RAVER1 – Ribonucleoprotein PTB-binding 1, Homo sapiens (entries 1 to 276 of 829)

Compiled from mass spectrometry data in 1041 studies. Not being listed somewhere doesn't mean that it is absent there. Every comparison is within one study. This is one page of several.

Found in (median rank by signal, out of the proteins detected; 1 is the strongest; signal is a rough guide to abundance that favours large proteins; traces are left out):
MDA-MB-435 cells — rank 56 of 2000 (1 study)
KYSE-270 cells — rank 370 of 8300 (1 study)
NB4 cells — rank 320 of 4900 (2 studies, 270 to 360)
UT-7 cells — rank 360 of 5900 (1 study)
SCaBER cells — rank 420 of 5400 (1 study)
HEK293T cells (Homo sapiens with Severe acute respiratory syndrome coronavirus 2) — rank 480 of 5200 (1 study)
RC-K8 cells — rank 640 of 7800 (1 study)
COR-L24 cells — rank 680 of 8500 (1 study)
OPM-2 cells — rank 690 of 8100 (1 study)
SEM cells — rank 730 of 8100 (1 study)
MDA-MB-468 cells — rank 620 of 5600 (5 studies, 200 to 2000)
EOL-1 cells — rank 630 of 5900 (1 study)
NCI-H660 cells — rank 860 of 9500 (1 study)
HEL92.1.7 cells — rank 680 of 5800 (1 study)
LP-1 cells — rank 800 of 8100 (1 study)
KG-1a cells — rank 710 of 6000 (1 study)
OCI-AML5 cells — rank 740 of 5900 (1 study)
SaOS-2 cells — rank 750 of 5400 (2 studies, 460 to 1000)
1411H cells — rank 470 of 2100 (1 study)
hESC-derived organoids — rank 880 of 7200 (1 study)
ME-1 cells — rank 790 of 5800 (1 study)
KBM-7 cells — rank 910 of 7500 (1 study)
peripheral blood leukocytes — rank 680 of 4100 (1 study)
CD34+ hematopoietic stem/progenitor cells — rank 900 of 7000 (1 study)
1321N1 cells — rank 1100 of 11000 (1 study)
epithelial cells — rank 580 of 2900 (1 study)
peripheral blood AML blasts — rank 820 of 5500 (1 study)
SET-2 cells — rank 850 of 5900 (1 study)
MM6 cells — rank 850 of 5900 (1 study)
RS4;11 cells — rank 860 of 5800 (1 study)
Mono-Mac-6 cells — rank 890 of 6000 (1 study)
ML-2 cells — rank 890 of 5800 (1 study)
spleen — rank 700 of 3200 (1 study)
pancreatic cancer cells — rank 1000 of 7000 (2 studies, 380 to 1700)
naive T cells — rank 910 of 5400 (1 study)
PL-21 cells — rank 940 of 5700 (1 study)
H4 cells — rank 890 of 5100 (1 study)
NT2-D1 cells — rank 870 of 4800 (1 study)
MD55A3 cells — rank 1100 of 7700 (1 study)
SD-1 cells — rank 950 of 5700 (1 study)
HPB-ALL cells — rank 720 of 3200 (1 study)
JeKo-1 cells — rank 940 of 5500 (1 study)
memory T cells — rank 940 of 5500 (1 study)
PSN1 cells — rank 1200 of 8900 (1 study)
LS180 cells — rank 1300 of 11000 (1 study)
Merkel cell carcinoma xenograft tumor (Homo sapiens with Mus musculus) — rank 1300 of 11000 (1 study)
CD4+ T cells — rank 1100 of 7700 (3 studies, 990 to 2500)
Kasumi-1 cells — rank 860 of 4500 (3 studies, 380 to 2100)
SKM-1 cells — rank 1000 of 6000 (1 study)
PLB-985 cells — rank 1000 of 5900 (1 study)
peripheral blood leukemia cells — rank 980 of 5600 (3 studies, 790 to 990)
MOLM-13 cells — rank 920 of 4800 (4 studies, 880 to 1700)
KG-1 cells — rank 1000 of 6000 (1 study)
LX-2 cells — rank 1100 of 7300 (2 studies, 1000 to 1300)
VL-17A cells — rank 1100 of 6100 (1 study)
MOLT-4 cells — rank 1000 of 5600 (2 studies, 920 to 1100)
KARPAS-45 cells — rank 790 of 3400 (1 study)
HCCLM3 cells — rank 1000 of 5800 (1 study)
MEG-01 cells — rank 1200 of 7300 (2 studies)
HMy2.C1R cells — rank 1200 of 7700 (1 study)
A375R cells — rank 1000 of 5600 (1 study)
MKL-1 cells (Homo sapiens with Merkel cell polyomavirus) — rank 870 of 3900 (1 study)
neural stem cells — rank 1300 of 8400 (2 studies, 870 to 1700)
HL-60 cells — rank 950 of 4600 (6 studies, 730 to 1400)
MV4-11 cells — rank 1100 of 6300 (6 studies, 760 to 1900)
A375 cells — rank 1100 of 5900 (14 studies, middle half 1000 to 1400)
chronic lymphocytic leukemia cells — rank 870 of 3800 (3 studies, 540 to 910)
KM12C cells — rank 1200 of 6800 (1 study)
SU.86.86 cells — rank 1300 of 7900 (1 study)
Hep3B2.1-7 cells — rank 1200 of 6600 (1 study)
OCI-AML3 cells — rank 940 of 4300 (3 studies, 590 to 1300)
SIG-M5 cells — rank 1100 of 5800 (1 study)
HEK293A cells — rank 950 of 4400 (1 study)
OCI-AML2 cells — rank 1100 of 5200 (2 studies, 990 to 1100)
EA.hy926 cells — rank 1300 of 7900 (2 studies, 1000 to 1500)
AML cells — rank 1100 of 5800 (4 studies, 860 to 1900)
H460 cells — rank 1000 of 4800 (2 studies, 720 to 1300)
TT cells — rank 1300 of 8100 (1 study)
lentoid bodies — rank 1400 of 8700 (1 study)
CD34+ bone marrow cells — rank 960 of 4100 (1 study)
P12-ICHIKAWA cells — rank 860 of 3300 (1 study)
HFE cells — rank 610 of 1700 (1 study)
PC-3 cells — rank 1200 of 6400 (9 studies, middle half 1100 to 1700)
lymphoma cell lines — rank 1400 of 9100 (1 study)
MFM223 and MDA-MB-231 cells — rank 1300 of 6900 (1 study)
ALL-SIL cells — rank 880 of 3300 (1 study)
K562 cells — rank 1200 of 5900 (23 studies, middle half 990 to 1600)
OVSAHO cells — rank 1100 of 5000 (1 study)
OMM2.3 cells — rank 880 of 3300 (1 study)
JJN-3 cells — rank 1400 of 8400 (1 study)
NT2 cells — rank 1200 of 6100 (2 studies, 700 to 1700)
Ewing sarcoma cells — rank 1300 of 7300 (1 study)
Flp-In T-REx 293 cells — rank 1400 of 8300 (1 study)
mammary xenograft tumor (Homo sapiens with Mus musculus) — rank 1400 of 8100 (1 study)
NCI-H23 cells — rank 1200 of 5400 (2 studies, 970 to 1300)
CCRF-CEM cells — rank 950 of 3600 (1 study)
pancreatic cancer cell lines — rank 930 of 3500 (1 study)
293T cells (Homo sapiens with Severe acute respiratory syndrome coronavirus 2) — rank 1400 of 7600 (1 study)
U937 cells — rank 1200 of 5400 (6 studies, 660 to 1800)
SNU-423 cells — rank 1300 of 6600 (1 study)
T-REx-293 cells — rank 1300 of 7100 (2 studies, 1300 to 1400)
HSB-2 cells — rank 930 of 3300 (1 study)
RD cells — rank 1400 of 7700 (2 studies, 1200 to 1700)
ventricular zone — rank 820 of 2600 (1 study)
WaGa cells (Homo sapiens with Merkel cell polyomavirus) — rank 1000 of 4200 (1 study)
HSC-6 cells — rank 930 of 3200 (1 study)
induced pluripotent stem cells — rank 1400 of 7200 (19 studies, middle half 1200 to 1700)
induced regulatory T cells — rank 960 of 3500 (1 study)
PeTa cells — rank 1000 of 3700 (1 study)
naive B cells — rank 950 of 3300 (2 studies, 880 to 1000)
NALM-6 cells — rank 1500 of 8100 (1 study)
QBI-293 cells — rank 1400 of 7000 (1 study)
DKFZ-BT40 cells — rank 1200 of 5600 (1 study)
JHOC-5 cells — rank 1400 of 6900 (2 studies, 1300 to 1400)
LOUCY cells — rank 1000 of 3600 (1 study)
A431 cells — rank 1500 of 7900 (3 studies, 1100 to 2100)
MelJuSo cells — rank 1200 of 5000 (2 studies)
U1 cells (Homo sapiens with Human immunodeficiency virus 1) — rank 1300 of 6400 (1 study)
Ramos cells — rank 1100 of 4500 (5 studies, 960 to 1700)
patient-derived tumoroids — rank 1400 of 6600 (1 study)
activated CD4+ T cells — rank 990 of 3400 (1 study)
HEL cells — rank 1200 of 5500 (1 study)
NCI-H929 cells — rank 1600 of 8500 (1 study)
iPSC-derived cardiac cells — rank 1400 of 6800 (1 study)
cervical squamous cell carcinoma cells — rank 1300 of 6300 (1 study)
PEER cells — rank 980 of 3400 (1 study)
OECM-1 cells — rank 1400 of 6700 (1 study)
ABC-1 cells — rank 980 of 3300 (1 study)
SUP-T1 cells — rank 890 of 2700 (2 studies, 770 to 1000)
neural progenitor cells — rank 1400 of 6500 (4 studies, 650 to 2300)
MM.1S cells — rank 1300 of 5600 (8 studies, middle half 1100 to 1800)
HAP1 cells — rank 1400 of 7000 (12 studies, middle half 1100 to 1800)
DU145 cells — rank 1400 of 6200 (2 studies, 1100 to 1600)
DAOY cells — rank 1300 of 5900 (2 studies, 1100 to 1600)
pluripotent stem cells — rank 1300 of 5600 (1 study)
THP-1 cells — rank 1200 of 4600 (18 studies, middle half 1000 to 1300)
GP2d cells — rank 1400 of 6200 (1 study)
diffuse intrinsic pontine glioma cells — rank 900 of 2600 (1 study)
KM12 cells — rank 1300 of 5500 (2 studies, 790 to 1800)
TEX cells — rank 1400 of 6800 (1 study)
mobilized peripheral blood CD34+ cells — rank 1600 of 8300 (1 study)
D283 Med cells — rank 1700 of 9600 (1 study)
HEK293 cells — rank 1300 of 5700 (50 studies, middle half 1100 to 1600)
BT-474 cells — rank 1400 of 5800 (4 studies, 1100 to 2500)
CD8+ CAR-T cells — rank 1400 of 6400 (1 study)
SCC13 cells — rank 1200 of 4400 (1 study)
A2780 cells — rank 1400 of 6100 (4 studies, 520 to 2500)
MCF7-TR cells — rank 640 of 1300 (1 study)
regulatory T cells — rank 1000 of 3100 (1 study)
CD4+CCR6+ T cells — rank 1300 of 5000 (1 study)
leukemic stem/progenitor cells — rank 1600 of 7800 (1 study)
B cells — rank 810 of 2000 (1 study)
HEK293T cells — rank 1300 of 5100 (46 studies, middle half 1100 to 1500)
NCI-H292 cells — rank 820 of 2000 (1 study)
293T cells — rank 1300 of 5400 (2 studies)
KM12SM cells — rank 1500 of 6700 (1 study)
C-28/I2 cells — rank 1100 of 3800 (1 study)
embryonic stem cells — rank 1600 of 7100 (6 studies, 1200 to 1700)
lymphoblastoid cells — rank 1100 of 3600 (2 studies, 1000 to 1200)
cancer cell lines — rank 1600 of 6900 (2 studies, 1500 to 1600)
SeAx cells — rank 1100 of 3500 (1 study)
SK-N-SH cells — rank 1100 of 3300 (1 study)
Flp-In 293 cells — rank 1700 of 7700 (1 study)
acute myeloid leukemia cells — rank 1200 of 4300 (1 study)
conventional CD4+ T cells — rank 1000 of 3000 (1 study)
MOLT-16 cells — rank 1100 of 3400 (1 study)
MIA PaCa-2 cells — rank 1400 of 5200 (11 studies, middle half 1100 to 1700)
prostate cancer cells — rank 1600 of 7100 (3 studies, 1200 to 2800)
T-ALL cells — rank 1700 of 7500 (1 study)
HMC3 cells — rank 1700 of 8100 (2 studies, 1700 to 1800)
SW620 cells — rank 1600 of 6500 (5 studies, 1300 to 2800)
MKN cells — rank 910 of 2200 (1 study)
T cells — rank 1200 of 3900 (6 studies, 880 to 1600)
AC16 cells (Homo sapiens with Severe acute respiratory syndrome coronavirus 2) — rank 1300 of 4400 (1 study)
H9 embryonic stem cells — rank 1300 of 4600 (1 study)
SK-N-BE(2) cells — rank 1600 of 6600 (2 studies, 1200 to 2000)
SK-N-BE(2) cells (Homo sapiens with Human alphaherpesvirus 3) — rank 1500 of 5600 (1 study)
colorectal adenoma — rank 1400 of 5200 (2 studies, 1300 to 1500)
cancer-associated fibroblasts — rank 1600 of 6700 (2 studies, 550 to 2700)
DKFZ-BT66 cells — rank 1500 of 5700 (1 study)
peripheral blood mononuclear cells — rank 1500 of 6100 (4 studies, 500 to 2200)
bone marrow leukemic blasts — rank 910 of 2200 (1 study)
cultured cancer cells — rank 1800 of 8300 (1 study)
THP-1 cells (Homo sapiens with Semliki Forest virus) — rank 1400 of 4900 (1 study)
LN-229 cells — rank 1100 of 2900 (1 study)
Caco-2 cells — rank 1400 of 4900 (6 studies, 620 to 2700)
SW1463 cells — rank 1800 of 8600 (1 study)
SK-N-SH cells (Homo sapiens with Japanese encephalitis virus) — rank 1100 of 3200 (1 study)
Burkitt lymphoma tumor — rank 1400 of 4900 (1 study)
NUGC cells — rank 950 of 2200 (1 study)
H1688 cells — rank 940 of 2200 (1 study)
Huh7 cells — rank 1700 of 7200 (11 studies, middle half 1500 to 1900)
HFFF-TERT fibroblasts (Homo sapiens with human cytomegalovirus) — rank 1500 of 5800 (1 study)
ERα-CALUX cells — rank 1400 of 4700 (1 study)
Expi293F cells — rank 1200 of 3400 (1 study)
lung adenocarcinoma cells — rank 1700 of 7100 (2 studies, 1600 to 1900)
HepAD38 cells — rank 1400 of 4400 (1 study)
CD8+ T cells — rank 1000 of 2600 (3 studies, 1000 to 1800)
NCH82 cells — rank 1000 of 2600 (1 study)
MCF-7 cells — rank 1400 of 4600 (31 studies, middle half 1200 to 1600)
NCI-H1975 cells — rank 1500 of 5500 (2 studies, 1400 to 1700)
HUVEC-CS cells — rank 1600 of 5900 (1 study)
OV81.2 cells — rank 1700 of 7200 (1 study)
LM3 cells — rank 1500 of 5300 (1 study)
U-87 MG cells — rank 1500 of 5200 (4 studies, 950 to 1800)
imBMEP-A cells — rank 1200 of 3500 (1 study)
tumor pericytes — rank 1500 of 5600 (1 study)
RPMI-8226 cells — rank 1600 of 6200 (2 studies, 1400 to 1900)
medulloblastoma — rank 1800 of 7700 (2 studies, 1300 to 2300)
stem cell-derived islets — rank 1400 of 4700 (1 study)
intestinal epithelial cell monolayers — rank 1500 of 5500 (1 study)
IGROV1 cells — rank 1500 of 5200 (1 study)
enteroids — rank 1700 of 6300 (1 study)
CD3+ T cells — rank 1200 of 3100 (1 study)
Huh7 cells (Homo sapiens with Severe acute respiratory syndrome coronavirus 2) — rank 1600 of 5900 (2 studies, 1400 to 1800)
SK-N-SH cells (Homo sapiens with West Nile virus) — rank 1200 of 3200 (1 study)
CD4+ CAR-T cells — rank 1500 of 5100 (1 study)
H441 cells — rank 1900 of 7700 (2 studies, 1700 to 2000)
iPSC-derived cardiomyocytes — rank 1700 of 6200 (5 studies, 790 to 2200)
patient-derived glioblastoma cells — rank 1400 of 4100 (1 study)
hematopoietic stem cells — rank 1300 of 3500 (1 study)
HepG2 cells — rank 1600 of 5800 (21 studies, middle half 1300 to 1800)
trophectoderm-like cells — rank 2000 of 8600 (1 study)
SH-SY5Y cells — rank 1900 of 7500 (13 studies, middle half 1600 to 2100)
UM-UC-3 cells — rank 1400 of 4100 (2 studies, 1100 to 1700)
B-ALL cells — rank 920 of 1800 (1 study)
H1299 cells — rank 1900 of 7300 (3 studies, 1700 to 4100)
KMS-34 cells — rank 1500 of 4700 (1 study)
HCT116 cells — rank 1600 of 5100 (34 studies, middle half 1200 to 1900)
C1R cells — rank 1000 of 2200 (1 study)
BT40 cells — rank 1500 of 4600 (1 study)
HEK293 Flp-In cells — rank 2000 of 8400 (1 study)
A431/CCKBR cells — rank 1300 of 3500 (1 study)
bronchial epithelial cells — rank 1500 of 4600 (2 studies, 1100 to 1900)
TIG-3 cells — rank 1800 of 6700 (1 study)
glioma stem cells — rank 1900 of 7000 (3 studies, 1500 to 2000)
lung — rank 1500 of 4700 (5 studies, 640 to 4000)
NCM460 cells — rank 810 of 1300 (1 study)
AsPC-1 cells — rank 1400 of 4000 (3 studies, 1200 to 3300)
EBC-1 cells — rank 1900 of 7100 (1 study)
Huh7 cells (Homo sapiens with SARS coronavirus) — rank 1800 of 6500 (1 study)
bladder cancer cell lines — rank 1600 of 4900 (1 study)
451Lu cells — rank 1400 of 4000 (1 study)
SUM159PT cells — rank 1700 of 5600 (5 studies, 890 to 2600)
dental pulp stem cells — rank 1500 of 4400 (1 study)
MO3.13 cells — rank 930 of 1700 (3 studies, 890 to 960)
HD-MB03 cells — rank 1500 of 4300 (2 studies, 1300 to 1700)
SK-MEL-2 cells — rank 1800 of 6600 (1 study)
T24 cells — rank 1500 of 4400 (4 studies, 650 to 2300)
Huh-7 Lunet cells — rank 1200 of 2700 (1 study)
BxPC-3 cells — rank 1300 of 3300 (3 studies)
MUTZ-3 cells — rank 1500 of 4200 (1 study)
stem cell-derived cerebral organoids — rank 1700 of 5600 (1 study)
H1975 cells — rank 1200 of 3000 (1 study)
KM12L4a cells — rank 1700 of 5600 (1 study)
MAST109 cells — rank 2100 of 8700 (1 study)
DLD-1 cells — rank 1500 of 4200 (8 studies, middle half 1300 to 1800)
hTERT-BJ-5ta fibroblasts — rank 1100 of 2300 (1 study)
ES-2 cells — rank 1600 of 4800 (1 study)
gastric cancer cell lines — rank 2000 of 7500 (1 study)
glioblastoma cells — rank 1800 of 6400 (5 studies, 1300 to 2200)
thymus — rank 1300 of 3100 (1 study)
Jurkat cells — rank 1900 of 6500 (15 studies, middle half 1500 to 2500)
RT-112 cells — rank 1200 of 2600 (2 studies, 1100 to 1200)
induced hepatocytes — rank 1800 of 5900 (1 study)
THP-1 macrophages — rank 1700 of 5200 (6 studies, 1500 to 2300)
HT-29 cells — rank 2000 of 7500 (5 studies, 1800 to 2300)
ovarian tumor — rank 2000 of 7300 (3 studies, 1600 to 2500)
ChiPS4 cells — rank 1400 of 3900 (1 study)
Ishikawa cells — rank 1700 of 5400 (2 studies, 1400 to 2000)
T2 cells — rank 1600 of 4700 (1 study)
OCI-Ly1 cells — rank 2100 of 7900 (1 study)
colon organoids — rank 1400 of 3300 (3 studies, 1200 to 1400)
umbilical cord blood — rank 1100 of 2200 (1 study)
cultured adipocytes — rank 1800 of 6000 (1 study)
CaOV3 cells — rank 1700 of 5000 (1 study)